## Chlorocebus sabaeus UDP-glucose 6-dehydrogenase (UGDH)

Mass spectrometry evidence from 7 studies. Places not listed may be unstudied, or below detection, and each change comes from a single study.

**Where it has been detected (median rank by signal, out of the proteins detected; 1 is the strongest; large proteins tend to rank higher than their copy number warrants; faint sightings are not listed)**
* Vero E6 cells (Chlorocebus sabaeus with Severe acute respiratory syndrome coronavirus 2)	no. 99 of 2900 (6 studies, 50 to 670)
* COS-7 cells	no. 860 of 7900 (1 study)
* Vero E6 cells	no. 820 of 5100 (2 studies, 800 to 840)